Title: I79_004874 Kinesin-like protein in Cricetulus griseus

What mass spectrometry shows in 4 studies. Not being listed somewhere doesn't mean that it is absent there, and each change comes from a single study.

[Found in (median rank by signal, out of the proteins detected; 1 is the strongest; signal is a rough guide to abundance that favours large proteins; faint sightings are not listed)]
- CHO-K1 cells: no. 790 of 4400 (3 studies, 210 to 820)
- CHO-K1GS cells: no. 1400 of 4700 (1 study)

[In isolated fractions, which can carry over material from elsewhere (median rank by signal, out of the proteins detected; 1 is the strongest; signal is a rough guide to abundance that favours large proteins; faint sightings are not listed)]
- CHO cells, subcellular fractions pooled: no. 340 of 4600 (1 study)